**Stk11, Serine/threonine-protein kinase STK11 in Mus musculus**

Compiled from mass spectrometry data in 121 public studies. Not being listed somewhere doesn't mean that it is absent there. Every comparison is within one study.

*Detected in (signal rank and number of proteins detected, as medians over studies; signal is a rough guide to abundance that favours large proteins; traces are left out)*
- calvaria	#650 of 4600 (1 study)
- round spermatids	#2100 of 6100 (2 studies, 1800 to 2400)
- dentate gyrus	#2100 of 4700 (1 study)
- nucleus accumbens	#2400 of 5400 (1 study)
- testis	#2800 of 5900 (7 studies, 1100 to 6800)
- midbrain	#2800 of 5100 (1 study)
- thalamus	#3700 of 8800 (1 study)
- prefrontal cortex	#3000 of 5600 (4 studies, 2900 to 4000)
- cerebral cortex	#3300 of 6600 (9 studies, middle half 2900 to 3700)
- cortical neurons	#3800 of 8600 (1 study)
- Hepa 1-6 cells	#3600 of 7800 (1 study)
- cerebellum	#3400 of 6600 (5 studies, 3100 to 4400)
- brain	#3400 of 6300 (22 studies, middle half 2900 to 3900)
- embryonic fibroblasts	#4000 of 8800 (3 studies, 3700 to 5500)
- lung fibroblasts	#3600 of 7100 (1 study)
- pelvis	#3400 of 6100 (1 study)
- heart	#3400 of 6000 (3 studies, 3300 to 3700)
- hippocampus	#3400 of 6000 (15 studies, middle half 3000 to 3700)
- primary neurons	#4300 of 9200 (1 study)
- cortical astrocytes	#3700 of 6500 (1 study)
- heart left ventricle	#3300 of 5000 (1 study)
- striatum	#3800 of 6500 (5 studies, 2800 to 4500)
- cultured microglia	#4000 of 7000 (1 study)
- pancreatic islets	#4400 of 8500 (2 studies, 4100 to 4700)
- left ventricle	#3400 of 5000 (2 studies, 3100 to 3700)
- embryonic cerebral cortex	#3800 of 6200 (2 studies, 3500 to 4000)
- brown adipose tissue	#3800 of 6100 (3 studies, 3100 to 4100)
- bone marrow inflammatory monocytes	#4000 of 6700 (1 study)
- hypothalamus	#4100 of 7100 (3 studies, 3900 to 4800)
- C2C12 cells	#4100 of 7200 (1 study)
- N9 microglia	#3900 of 6300 (1 study)
- subcutaneous adipose tissue	#4600 of 8700 (1 study)
- NSC-34 cells	#3900 of 6300 (1 study)
- spleen	#4600 of 8600 (2 studies, 3600 to 5700)
- podocytes	#4300 of 7400 (1 study)
- kidney glomerulus	#4700 of 8800 (1 study)
- visceral adipose tissue	#4800 of 8700 (1 study)
- blood myeloid cells	#4000 of 6000 (1 study)
- spermatocytes	#4300 of 7000 (1 study)
- hepatocytes	#4500 of 7700 (2 studies, 3900 to 5200)
- spermatogonia	#4500 of 7300 (1 study)
- hippocampal neurons	#4700 of 8000 (1 study)
- liver	#4800 of 7900 (9 studies, middle half 4100 to 5400)
- pancreatic cancer cells	#4600 of 7100 (1 study)
- splenic red pulp macrophages	#4400 of 6400 (1 study)
- kidney	#4600 of 6800 (3 studies, 4200 to 5300)
- retina	#4700 of 7300 (1 study)
- spinal cord stem cell cultures	#4900 of 7700 (1 study)
- lung	#5000 of 7900 (3 studies, 4300 to 6100)
- embryonic stem cells	#5000 of 7200 (1 study)
- glomeruli	#5800 of 9700 (1 study)
- blood progenitor cells	#5400 of 8300 (1 study)
- bone marrow-derived macrophages	#5300 of 7800 (1 study)
- spinal cord macrophages	#5800 of 8400 (1 study)

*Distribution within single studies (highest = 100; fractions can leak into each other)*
- brain 100, liver 68, kidney 55

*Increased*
- CD3/CD28 stimulation for 48 h vs not stimulated, Foxk1 knockout [CD8+ T cells from wild-type mice]: 1.9-fold (n=4)
- DSS colitis day 38 vs healthy [decellularized extracellular matrix of colon from mice]: 4.5-fold (n=5)
- DSS colitis day 80 vs healthy [decellularized extracellular matrix of colon from mice]: 3.9-fold (n=5)
- round spermatids vs late diplotene spermatocytes [sorted male germ cells from mouse testis]: 1.5-fold (n=3)

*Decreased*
- activated vs naive [primary B cells from mouse lymph nodes]: 4.6-fold (n=3)
- beta-cell Vps41 knockout vs floxed control [pancreatic islets of female mice]: 1.8-fold (n=3)
- Pkp2 conditional knockout vs control [right ventricle of mice]: 1.3-fold (n=5)
- NHWD870 (4 mg/kg, 3 weeks) vs untreated [testis of six-week-old male C57 mice]: 1.4-fold (n=3)

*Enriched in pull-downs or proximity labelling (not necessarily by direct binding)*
- APEX2 labeling vs APEX2-negative control [streptavidin pull-downs from striatum of adult mice with APEX2 expressed in dopaminergic neurons]: quantified only in Str APEX2 (n=4)

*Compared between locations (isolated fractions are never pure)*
- kidney vs brain [Mus musculus]: 1.8-fold lower (n=2)
- liver vs brain [Mus musculus]: 1.5-fold lower (n=2)
- TIS vs parental cell lysate [Mus musculus T-cell blasts]: quantified only in CD4 TIS (n=3)
- TIS vs parental cell lysate [Mus musculus T-cell blasts]: quantified only in CD8 TIS (n=3)

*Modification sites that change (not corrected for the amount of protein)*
- T32 phosphorylation (Q9WTK7): pilocarpine-induced status epilepticus vs mock treatment, both 4 h after, diazepam given to both [hippocampus of adult male C57BL/6N mice]: 1.3-fold higher (n=4)